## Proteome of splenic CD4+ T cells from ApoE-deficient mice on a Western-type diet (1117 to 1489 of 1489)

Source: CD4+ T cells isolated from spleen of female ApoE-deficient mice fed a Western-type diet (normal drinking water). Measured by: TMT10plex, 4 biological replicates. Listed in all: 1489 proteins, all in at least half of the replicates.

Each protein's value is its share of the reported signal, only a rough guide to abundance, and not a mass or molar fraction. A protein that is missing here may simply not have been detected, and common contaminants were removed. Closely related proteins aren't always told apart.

• Ufc1, Ubiquitin-fold modifier-conjugating enzyme 1: 120 ppm
• Rnf213, E3 ubiquitin-protein ligase RNF213: 120 ppm
• Hsdl1, Inactive hydroxysteroid dehydrogenase-like protein 1: 120 ppm
• Wipf1, WAS/WASL-interacting protein family member 1: 120 ppm
• Acaa1a/Acaa1b, 3-ketoacyl-CoA thiolase A, peroxisomal: 120 ppm
• Lrrc59, Leucine-rich repeat-containing protein 59: 120 ppm
• Pfkp, ATP-dependent 6-phosphofructokinase, platelet type: 120 ppm
• Arpp19, cAMP-regulated phosphoprotein 19: 120 ppm
• Arglu1, Arginine and glutamate-rich protein 1: 120 ppm
• Add1, Alpha-adducin: 110 ppm
• Tnfaip8l2, Tumor necrosis factor alpha-induced protein 8-like protein 2: 110 ppm
• Gtf2b, Transcription initiation factor IIB: 110 ppm
• Tsnax, Translin-associated protein X: 110 ppm
• Ivd, Isovaleryl-CoA dehydrogenase, mitochondrial: 110 ppm
• Inpp5d, Phosphatidylinositol 3,4,5-trisphosphate 5-phosphatase 1: 110 ppm
• Eps15l1, Epidermal growth factor receptor substrate 15-like 1: 110 ppm
• Dnajc7, DnaJ homolog subfamily C member 7: 110 ppm
• Acss2, Acetyl-coenzyme A synthetase, cytoplasmic: 110 ppm
• Adck2, Uncharacterized aarF domain-containing protein kinase 2: 110 ppm
• Acadm, Medium-chain specific acyl-CoA dehydrogenase, mitochondrial: 110 ppm
• Ap1m1, AP-1 complex subunit mu-1: 110 ppm
• Slc25a24, Mitochondrial adenyl nucleotide antiporter SLC25A24: 110 ppm
• Cdv3, Protein CDV3: 110 ppm
• Exosc6, Exosome complex component MTR3: 110 ppm
• Bola2, BolA-like protein 2: 110 ppm
• Ap2m1, AP-2 complex subunit mu: 110 ppm
• Cbl, E3 ubiquitin-protein ligase CBL: 110 ppm
• Kars1, Lysine--tRNA ligase: 110 ppm
• Ppp1r7, Protein phosphatase 1 regulatory subunit 7: 110 ppm
• Vwa5a, von Willebrand factor A domain-containing protein 5A: 110 ppm
• Raver1, Ribonucleoprotein PTB-binding 1: 110 ppm
• Pacs1, Phosphofurin acidic cluster sorting protein 1: 110 ppm
• Mcm4, DNA replication licensing factor MCM4: 110 ppm
• Cat, Catalase: 110 ppm
• Pym1, Partner of Y14 and mago: 110 ppm
• Acsf2, Medium-chain acyl-CoA ligase ACSF2, mitochondrial: 110 ppm
• Eml4, Echinoderm microtubule-associated protein-like 4: 110 ppm
• Rpn2, Dolichyl-diphosphooligosaccharide--protein glycosyltransferase subunit 2: 110 ppm
• Stx7, Syntaxin-7: 110 ppm
• Cd3g, T-cell surface glycoprotein CD3 gamma chain: 110 ppm
• Tbc1d10c, Carabin: 110 ppm
• Atad3a, ATPase family AAA domain-containing protein 3A: 110 ppm
• Hmox2, Heme oxygenase 2: 110 ppm
• Ndufs5, NADH dehydrogenase [ubiquinone] iron-sulfur protein 5: 110 ppm
• Aldh4a1, Delta-1-pyrroline-5-carboxylate dehydrogenase, mitochondrial: 110 ppm
• Rnf114, E3 ubiquitin-protein ligase RNF114: 110 ppm
• Cpsf2, Cleavage and polyadenylation specificity factor subunit 2: 110 ppm
• Sms, Spermine synthase: 110 ppm
• Exosc8, Exosome complex component RRP43: 110 ppm
• Ankrd44, Serine/threonine-protein phosphatase 6 regulatory ankyrin repeat subunit B: 110 ppm
• Akr7a2, Aflatoxin B1 aldehyde reductase member 2: 110 ppm
• Sart1, U4/U6.U5 tri-snRNP-associated protein 1: 110 ppm
• Grk2, Beta-adrenergic receptor kinase 1: 110 ppm
• Zmpste24, CAAX prenyl protease 1 homolog: 110 ppm
• Rpa1, Replication protein A 70 kDa DNA-binding subunit: 110 ppm
• Eny2, Transcription and mRNA export factor ENY2: 110 ppm
• Mdp1, Magnesium-dependent phosphatase 1: 110 ppm
• FAM120A, Constitutive coactivator of PPAR-gamma-like protein 1: 100 ppm
• Dap, Death-associated protein 1: 100 ppm
• Tmx1, Thioredoxin-related transmembrane protein 1: 100 ppm
• Selenoh, Selenoprotein H: 100 ppm
• Pmm2, Phosphomannomutase 2: 100 ppm
• Son, Protein SON: 100 ppm
• Cdc5l, Cell division cycle 5-like protein: 100 ppm
• Hmgcl, Hydroxymethylglutaryl-CoA lyase, mitochondrial: 100 ppm
• Ddx19a, ATP-dependent RNA helicase DDX19A: 100 ppm
• Rcc1, Regulator of chromosome condensation: 100 ppm
• Bdh1, D-beta-hydroxybutyrate dehydrogenase, mitochondrial: 100 ppm
• Ddx3x/Ddx3y/D1Pas1, ATP-dependent RNA helicase DDX3X: 100 ppm
• Agfg1, Arf-GAP domain and FG repeat-containing protein 1: 100 ppm
• Sec22b, Vesicle-trafficking protein SEC22b: 100 ppm
• Plpbp, Pyridoxal phosphate homeostasis protein: 100 ppm
• Flnb, Filamin-B: 100 ppm
• Stat6, Signal transducer and transcription activator 6: 100 ppm
• Sf3b5, Splicing factor 3B subunit 5: 100 ppm
• G3bp1, Ras GTPase-activating protein-binding protein 1: 100 ppm
• Timm50, Mitochondrial import inner membrane translocase subunit TIM50: 100 ppm
• Stk26, Serine/threonine-protein kinase 26: 100 ppm
• Ppa2, Inorganic pyrophosphatase 2, mitochondrial: 100 ppm
• Scamp3, Secretory carrier-associated membrane protein 3: 100 ppm
• Wasf2, Actin-binding protein WASF2: 100 ppm
• Ogt, UDP-N-acetylglucosamine--peptide N-acetylglucosaminyltransferase 110 kDa subunit: 100 ppm
• Cwc15, Spliceosome-associated protein CWC15 homolog: 99 ppm
• Rnmt, mRNA cap guanine-N(7) methyltransferase: 99 ppm
• Galk2, N-acetylgalactosamine kinase: 99 ppm
• Ipcef1, Interactor protein for cytohesin exchange factors 1: 99 ppm
• Bzw2, eIF5-mimic protein 1: 98 ppm
• Sting1, Stimulator of interferon genes protein: 98 ppm
• Atp2a2, Sarcoplasmic/endoplasmic reticulum calcium ATPase 2: 98 ppm
• Ebp, 3-beta-hydroxysteroid-Delta(8),Delta(7)-isomerase: 98 ppm
• Exosc7, Exosome complex exonuclease RRP42: 98 ppm
• Prpf4, U4/U6 small nuclear ribonucleoprotein Prp4: 98 ppm
• Gsdmd, Gasdermin-D: 98 ppm
• Fis1, Mitochondrial fission 1 protein: 98 ppm
• Arid1a, AT-rich interactive domain-containing protein 1A: 98 ppm
• Ppat, Amidophosphoribosyltransferase: 97 ppm
• Nap1l1, Nucleosome assembly protein 1-like 1: 97 ppm
• Ncapg, Non-SMC condensin I complex, subunit G: 96 ppm
• Npm3, Nucleoplasmin-3: 96 ppm
• Rassf5, Ras association domain-containing protein 5: 96 ppm
• Caprin1, Caprin-1: 96 ppm
• Oxct1, Succinyl-CoA:3-ketoacid coenzyme A transferase 1, mitochondrial: 96 ppm
• Eps15, Epidermal growth factor receptor substrate 15: 96 ppm
• Arf5, ADP-ribosylation factor 5: 96 ppm
• Paics, Bifunctional phosphoribosylaminoimidazole carboxylase/phosphoribosylaminoimidazole succinocarboxamide synthetase: 95 ppm
• Rasl11b/Rasl11a, Ras-like protein family member 11B: 95 ppm
• Atp5mg, ATP synthase F(0) complex subunit g, mitochondrial: 95 ppm
• Calu, Calumenin: 95 ppm
• Ugp2, UTP--glucose-1-phosphate uridylyltransferase: 95 ppm
• Cybc1, Cytochrome b-245 chaperone 1: 94 ppm
• Prep, Prolyl endopeptidase: 94 ppm
• Decr1, 2,4-dienoyl-CoA reductase [(3E)-enoyl-CoA-producing], mitochondrial: 94 ppm
• Eif5b, Eukaryotic translation initiation factor 5B: 94 ppm
• Actr1a, Alpha-centractin: 93 ppm
• Pafah1b2, Platelet-activating factor acetylhydrolase IB subunit alpha2: 93 ppm
• Acot13, Acyl-coenzyme A thioesterase 13: 93 ppm
• Ube2k, Ubiquitin-conjugating enzyme E2 K: 93 ppm
• Crkl, Crk-like protein: 93 ppm
• Edf1, Endothelial differentiation-related factor 1: 92 ppm
• Gbp7, Guanylate-binding protein 7: 92 ppm
• Arhgap15, Rho GTPase-activating protein 15: 92 ppm
• Pnp, Purine nucleoside phosphorylase: 92 ppm
• Nup50, Nuclear pore complex protein Nup50: 92 ppm
• Ddx18, ATP-dependent RNA helicase DDX18: 91 ppm
• Chmp1b1/Chmp1b2, Charged multivesicular body protein 1B1: 91 ppm
• Mcm6, DNA replication licensing factor MCM6: 91 ppm
• Ctps2, CTP synthase 2: 91 ppm
• Polr2b, DNA-directed RNA polymerase II subunit RPB2: 91 ppm
• Zc3h18, Zinc finger CCCH domain-containing protein 18: 91 ppm
• Cc2d1b, Coiled-coil and C2 domain-containing protein 1B: 90 ppm
• Apbb1ip, Amyloid beta A4 precursor protein-binding family B member 1-interacting protein: 90 ppm
• Ppp2r2c/Ppp2r2a/Ppp2r2b, Serine/threonine-protein phosphatase 2A 55 kDa regulatory subunit B gamma isoform: 89 ppm
• Apool, MICOS complex subunit Mic27: 89 ppm
• Plaa, Phospholipase A-2-activating protein: 89 ppm
• Znf207, BUB3-interacting and GLEBS motif-containing protein ZNF207: 89 ppm
• Hacd3, Very-long-chain (3R)-3-hydroxyacyl-CoA dehydratase 3: 89 ppm
• Chd2, Chromodomain-helicase-DNA-binding protein 2: 88 ppm
• Rab35, Ras-related protein Rab-35: 88 ppm
• Brk1, Protein BRICK1: 88 ppm
• Bcas2, Pre-mRNA-splicing factor SPF27: 87 ppm
• U2surp, U2 snRNP-associated SURP motif-containing protein: 87 ppm
• Pdhx, Pyruvate dehydrogenase protein X component, mitochondrial: 87 ppm
• Bcat2, Branched-chain-amino-acid aminotransferase, mitochondrial: 87 ppm
• Cyb5b, Cytochrome b5 type B: 87 ppm
• Ppp2r5c, Serine/threonine-protein phosphatase 2A 56 kDa regulatory subunit gamma isoform: 86 ppm
• Sacm1l, Phosphatidylinositol-3-phosphatase SAC1: 86 ppm
• Gnb1, Guanine nucleotide-binding protein G(I)/G(S)/G(T) subunit beta-1: 86 ppm
• Ptpn11, Tyrosine-protein phosphatase non-receptor type 11: 86 ppm
• Copb1, Coatomer subunit beta: 86 ppm
• Satb1, DNA-binding protein SATB1: 86 ppm
• Tial1, Nucleolysin TIAR: 86 ppm
• Iigp1, Interferon-inducible GTPase 1: 86 ppm
• Def6, Differentially expressed in FDCP 6: 86 ppm
• Akap8, A-kinase anchor protein 8: 85 ppm
• Snd1, Staphylococcal nuclease domain-containing protein 1: 85 ppm
• Pdcd6, Programmed cell death protein 6: 85 ppm
• Chd4/Chd5, Chromodomain-helicase-DNA-binding protein 4: 84 ppm
• Serf2/Serf1, Small EDRK-rich factor 2: 84 ppm
• Plcg1, 1-phosphatidylinositol 4,5-bisphosphate phosphodiesterase gamma-1: 84 ppm
• Rela, Transcription factor p65: 83 ppm
• Sec24c, Sec24-related gene family, member C (S. cerevisiae): 83 ppm
• Chordc1, Cysteine and histidine-rich domain-containing protein 1: 83 ppm
• Arhgap30, Rho GTPase-activating protein 30: 83 ppm
• Ssbp1, Single-stranded DNA-binding protein, mitochondrial: 82 ppm
• Vps29, Vacuolar protein sorting-associated protein 29: 82 ppm
• Ndufa10, NADH dehydrogenase [ubiquinone] 1 alpha subcomplex subunit 10, mitochondrial: 82 ppm
• Ssr4, Translocon-associated protein subunit delta: 81 ppm
• Ptpn18, Tyrosine-protein phosphatase non-receptor type 18: 81 ppm
• Cdkn1b, Cyclin-dependent kinase inhibitor 1B: 81 ppm
• Gna13, Guanine nucleotide-binding protein subunit alpha-13: 81 ppm
• Cops8, COP9 signalosome complex subunit 8: 81 ppm
• Ppp4r3b/Ppp4r3a, Serine/threonine-protein phosphatase 4 regulatory subunit 3B: 81 ppm
• Abce1, ATP-binding cassette sub-family E member 1: 81 ppm
• Smarcd2, SWI/SNF-related matrix-associated actin-dependent regulator of chromatin subfamily D member 2: 80 ppm
• Lgals9, Galectin-9: 80 ppm
• Rpl35a, Large ribosomal subunit protein eL33: 80 ppm
• Ech1, Delta(3,5)-Delta(2,4)-dienoyl-CoA isomerase, mitochondrial: 80 ppm
• Eif4g2, Eukaryotic translation initiation factor 4 gamma 2: 80 ppm
• Tars1, Threonine--tRNA ligase 1, cytoplasmic: 80 ppm
• Pfdn5, Prefoldin subunit 5: 79 ppm
• Zc3hav1, Zinc finger CCCH-type antiviral protein 1: 79 ppm
• Uchl5, Ubiquitin carboxyl-terminal hydrolase isozyme L5: 79 ppm
• Nars1, Asparagine--tRNA ligase, cytoplasmic: 79 ppm
• Tmem43, Transmembrane protein 43: 79 ppm
• Ctcf, Transcriptional repressor CTCF: 78 ppm
• Rbm17, Splicing factor 45: 78 ppm
• Metap2, Methionine aminopeptidase 2: 78 ppm
• Tiprl, TIP41-like protein: 78 ppm
• Upf1, Regulator of nonsense transcripts 1: 78 ppm
• Clip1, CAP-Gly domain-containing linker protein 1: 77 ppm
• Nfatc2, Nuclear factor of activated T-cells, cytoplasmic 2: 77 ppm
• Sh3gl1, Endophilin-A2: 77 ppm
• Cdc73, Parafibromin: 76 ppm
• Srpk1, SRSF protein kinase 1: 76 ppm
• Kgd4, Alpha-ketoglutarate dehydrogenase component 4: 76 ppm
• Gatad2b, Transcriptional repressor p66-beta: 76 ppm
• Rassf2, Ras association domain-containing protein 2: 76 ppm
• Ndufa6, NADH dehydrogenase [ubiquinone] 1 alpha subcomplex subunit 6: 76 ppm
• Napa, Alpha-soluble NSF attachment protein: 76 ppm
• Lmna, Prelamin-A/C: 76 ppm
• Csnk2a1, Casein kinase II subunit alpha: 75 ppm
• Dctn1, Dynactin subunit 1: 74 ppm
• Ppt1, Palmitoyl-protein thioesterase 1: 74 ppm
• Leo1, RNA polymerase-associated protein LEO1: 74 ppm
• Prkaca/Prkacb, cAMP-dependent protein kinase catalytic subunit alpha: 74 ppm
• Mogs, Mannosyl-oligosaccharide glucosidase: 74 ppm
• Pik3cd, Phosphatidylinositol 4,5-bisphosphate 3-kinase catalytic subunit delta isoform: 74 ppm
• Ago2/Ago1, Protein argonaute-2: 73 ppm
• Psmd3, 26S proteasome non-ATPase regulatory subunit 3: 73 ppm
• Ada, Adenosine deaminase: 73 ppm
• Arhgap4, Rho GTPase activating protein 4, isoform CRA_b: 72 ppm
• Rbm12, RNA-binding protein 12: 72 ppm
• B4galnt1, Beta-1,4 N-acetylgalactosaminyltransferase 1: 72 ppm
• Purb, Transcriptional regulator protein Pur-beta: 72 ppm
• Nop2, 28S rRNA (cytosine-C(5))-methyltransferase: 71 ppm
• Pacsin1, Protein kinase C and casein kinase substrate in neurons protein 1: 71 ppm
• Mvp, Major vault protein: 70 ppm
• Stoml2, Stomatin-like protein 2, mitochondrial: 70 ppm
• Ggps1, Geranylgeranyl pyrophosphate synthase: 70 ppm
• Eif3i, Eukaryotic translation initiation factor 3 subunit I: 69 ppm
• Atp5f1c, ATP synthase F(1) complex subunit gamma, mitochondrial: 69 ppm
• Srp72, Signal recognition particle subunit SRP72: 69 ppm
• Dnajc2, DnaJ homolog subfamily C member 2: 69 ppm
• Lzic, Protein LZIC: 69 ppm
• Hibch, 3-hydroxyisobutyryl-CoA hydrolase, mitochondrial: 69 ppm
• Ncbp2, Nuclear cap-binding protein subunit 2: 69 ppm
• Ripor2, Rho family-interacting cell polarization regulator 2: 69 ppm
• Ogfr, Opioid growth factor receptor: 69 ppm
• Rock1, Rho-associated protein kinase 1: 69 ppm
• Srrm1, Serine/arginine repetitive matrix protein 1: 68 ppm
• Bysl, Bystin: 68 ppm
• Tubg2/Tubg1, Tubulin gamma-2 chain: 68 ppm
• Sar1a, Small COPII coat GTPase SAR1A: 68 ppm
• Ubqln1, Ubiquilin-1: 68 ppm
• Edc4, Enhancer of mRNA-decapping protein 4: 68 ppm
• Nt5dc1, 5'-nucleotidase domain-containing protein 1: 67 ppm
• Camk4, Calcium/calmodulin-dependent protein kinase type IV: 67 ppm
• Traf3ip3, TRAF3-interacting JNK-activating modulator: 66 ppm
• Nsun2, RNA cytosine C(5)-methyltransferase NSUN2: 66 ppm
• Rnps1, RNA-binding protein with serine-rich domain 1: 66 ppm
• Gpsm3, G-protein-signaling modulator 3: 66 ppm
• Ctsz, Cathepsin Z: 65 ppm
• Ndufa12, NADH dehydrogenase [ubiquinone] 1 alpha subcomplex subunit 12: 65 ppm
• Ppp6r1, Serine/threonine-protein phosphatase 6 regulatory subunit 1: 65 ppm
• Pip4k2a, Phosphatidylinositol 5-phosphate 4-kinase type-2 alpha: 65 ppm
• Cd48, CD48 antigen: 64 ppm
• Pcnp, PEST proteolytic signal-containing nuclear protein: 64 ppm
• Srp54, Signal recognition particle subunit SRP54: 64 ppm
• Asl, Argininosuccinate lyase: 64 ppm
• Arhgap25, Rho GTPase-activating protein 25: 63 ppm
• Ttc39b, Tetratricopeptide repeat protein 39B: 63 ppm
• Eif6, Eukaryotic translation initiation factor 6: 63 ppm
• Ethe1, Persulfide dioxygenase ETHE1, mitochondrial: 62 ppm
• Atl3, Atlastin-3: 62 ppm
• Lancl1, Glutathione S-transferase LANCL1: 62 ppm
• Fip1l1, Pre-mRNA 3'-end-processing factor FIP1: 62 ppm
• Ifit1, Antiviral innate immune response effector IFIT1: 61 ppm
• Psmd6, 26S proteasome non-ATPase regulatory subunit 6: 61 ppm
• Ctsb, Cathepsin B: 61 ppm
• Nrf1, Nuclear respiratory factor 1: 61 ppm
• Rae1, mRNA export factor: 60 ppm
• Fdps, Farnesyl pyrophosphate synthase: 60 ppm
• Esyt2, Extended synaptotagmin-2: 60 ppm
• Smu1, WD40 repeat-containing protein SMU1: 59 ppm
• Ccdc22, Coiled-coil domain-containing protein 22: 59 ppm
• Atxn2l, Ataxin-2-like protein: 59 ppm
• Tmed7, Transmembrane p24-trafficking protein 7: 59 ppm
• Supt5h, Transcription elongation factor SPT5: 59 ppm
• Aarsd1, Alanyl-tRNA editing protein Aarsd1: 59 ppm
• Cd6, T-cell differentiation antigen CD6: 58 ppm
• Ccdc124, Coiled-coil domain-containing protein 124: 57 ppm
• Exosc4, Exosome complex component RRP41: 57 ppm
• Afg3l2, Mitochondrial inner membrane m-AAA protease component AFG3L2: 57 ppm
• Stk39, STE20/SPS1-related proline-alanine-rich protein kinase: 57 ppm
• Emd, Emerin: 56 ppm
• Cd44, CD44 antigen: 56 ppm
• Vps26b, Vacuolar protein sorting-associated protein 26B: 56 ppm
• Timm44, Mitochondrial import inner membrane translocase subunit TIM44: 56 ppm
• Ddx6, Probable ATP-dependent RNA helicase DDX6: 55 ppm
• Arfgap2, ADP-ribosylation factor GTPase-activating protein 2: 55 ppm
• Rtf1, RNA polymerase-associated protein RTF1 homolog: 55 ppm
• Strn, Striatin: 54 ppm
• Nampt, Nicotinamide phosphoribosyltransferase: 54 ppm
• Lrba, Lipopolysaccharide-responsive and beige-like anchor protein: 54 ppm
• Timm13, Mitochondrial import inner membrane translocase subunit Tim13: 53 ppm
• Nckap1l, Nck-associated protein 1-like: 53 ppm
• Cryl1, Lambda-crystallin homolog: 53 ppm
• Bcl2l13, Bcl-2-like protein 13: 53 ppm
• Nmt1, Glycylpeptide N-tetradecanoyltransferase 1: 52 ppm
• Galm, Galactose mutarotase: 52 ppm
• Larp7, La-related protein 7: 51 ppm
• Ube2z, Ubiquitin-conjugating enzyme E2 Z: 51 ppm
• Impdh1, Inosine-5'-monophosphate dehydrogenase 1: 51 ppm
• Tapbpl, Tapasin-related protein: 51 ppm
• Vbp1, Prefoldin subunit 3: 50 ppm
• Lrpprc, Leucine-rich PPR motif-containing protein, mitochondrial: 50 ppm
• Ranbp3, Ran-binding protein 3: 50 ppm
• Gps1, COP9 signalosome complex subunit 1: 49 ppm
• Ccdc9, Coiled-coil domain-containing protein 9: 49 ppm
• Hypk, Huntingtin-interacting protein K: 49 ppm
• Pepd, Xaa-Pro dipeptidase: 49 ppm
• Dnmt1, DNA (cytosine-5)-methyltransferase 1: 49 ppm
• Toe1, Target of EGR1 protein 1: 49 ppm
• Rbm6, RNA-binding motif protein 6: 49 ppm
• Hdgfl2, Hepatoma-derived growth factor-related protein 2: 48 ppm
• Irf2bpl/Irf2bp2, Probable E3 ubiquitin-protein ligase IRF2BPL: 48 ppm
• Trmt6, tRNA (adenine(58)-N(1))-methyltransferase non-catalytic subunit TRM6: 48 ppm
• Ccm2, Cerebral cavernous malformations protein 2 homolog: 47 ppm
• Clint1, Clathrin interactor 1: 47 ppm
• Rtn4, Reticulon-4: 46 ppm
• Sh3glb2/Sh3glb1, Endophilin-B2: 45 ppm
• Vps25, Vacuolar protein-sorting-associated protein 25: 45 ppm
• Uba3, NEDD8-activating enzyme E1 catalytic subunit: 45 ppm
• Zyx, Zyxin: 45 ppm
• Tecpr1, Tectonin beta-propeller repeat-containing protein 1: 45 ppm
• Etfdh, Electron transfer flavoprotein-ubiquinone oxidoreductase, mitochondrial: 44 ppm
• Pfdn6, Prefoldin subunit 6: 44 ppm
• Prps2, Ribose-phosphate pyrophosphokinase 2: 44 ppm
• Kpna3, Importin subunit alpha-4: 44 ppm
• Eif4a2, Eukaryotic initiation factor 4A-II: 43 ppm
• Hpf1, Histone PARylation factor 1: 43 ppm
• Xrcc6, X-ray repair cross-complementing protein 6: 41 ppm
• Aifm1, Apoptosis-inducing factor 1, mitochondrial: 40 ppm
• Ndufa7, NADH dehydrogenase [ubiquinone] 1 alpha subcomplex subunit 7: 40 ppm
• Bax, Apoptosis regulator BAX: 40 ppm
• Sin3a, Paired amphipathic helix protein Sin3a: 40 ppm
• Dnpep, Aspartyl aminopeptidase: 40 ppm
• Naa50, N-alpha-acetyltransferase 50: 39 ppm
• Tpm1, Tropomyosin 1, alpha, isoform CRA_i: 39 ppm
• Nit2, Omega-amidase NIT2: 39 ppm
• Tmx4, Thioredoxin-related transmembrane protein 4: 38 ppm
• Plrg1, Pleiotropic regulator 1: 38 ppm
• Sgta, Small glutamine-rich tetratricopeptide repeat-containing protein alpha: 38 ppm
• Sugt1, Protein SGT1 homolog: 38 ppm
• Ppp3cb/Ppp3ca, Serine/threonine-protein phosphatase 2B catalytic subunit beta isoform: 38 ppm
• Ctsa, Lysosomal protective protein: 38 ppm
• Ubxn1, UBX domain-containing protein 1: 38 ppm
• Gbp6/Gbp4, Guanylate-binding protein 6: 37 ppm
• Bin1, Myc box-dependent-interacting protein 1: 37 ppm
• Drg1, Developmentally-regulated GTP-binding protein 1: 37 ppm
• Cul3, Cullin-3: 37 ppm
• Dnm1l, Dynamin-1-like protein: 36 ppm
• Zc3h14, Zinc finger CCCH domain-containing protein 14: 36 ppm
• Rrs1, Ribosome biogenesis regulatory protein homolog: 36 ppm
• Lsm12, Protein LSM12: 36 ppm
• Prpf38b, Pre-mRNA-splicing factor 38B: 36 ppm
• Septin11, Septin-11: 35 ppm
• Zpr1, Zinc finger protein ZPR1: 35 ppm
• Ipo5, Importin-5: 35 ppm
• Uba7, Ubiquitin-like modifier-activating enzyme 7: 34 ppm
• Prpf6, Pre-mRNA-processing factor 6: 31 ppm
• Brd2, Bromodomain-containing protein 2: 30 ppm
• Max, Protein max: 30 ppm
• Sash3, SAM and SH3 domain-containing protein 3: 29 ppm
• Hexb, Beta-hexosaminidase subunit beta: 28 ppm
• Unc13d, Protein unc-13 homolog D: 26 ppm
• Txnl1, Thioredoxin-like protein 1: 26 ppm
• Sipa1, Signal-induced proliferation-associated protein 1: 26 ppm
• Cad, Multifunctional protein CAD: 25 ppm
• Hnrnph3, Heterogeneous nuclear ribonucleoprotein H3: 25 ppm
• Nfs1, Cysteine desulfurase: 25 ppm
• Rnaset2b/Rnaset2a, Ribonuclease T2-B: 25 ppm
• Tpp2, Tripeptidyl-peptidase 2: 24 ppm
• M6pr, Cation-dependent mannose-6-phosphate receptor: 23 ppm
• Nup62, Nuclear pore glycoprotein p62: 22 ppm
• Ptpn7, Tyrosine-protein phosphatase non-receptor type 7: 21 ppm
• Zfr, Zinc finger RNA-binding protein: 19 ppm
• Nelfb, Negative elongation factor B: 18 ppm
• Rasal3, RAS protein activator like-3: 16 ppm
• Prkch, Protein kinase C eta type: 14 ppm
• Exosc5, Exosome complex component RRP46: 14 ppm
• Get3, ATPase GET3: 7.6 ppm
• Tars2, Threonine--tRNA ligase, mitochondrial: 7 ppm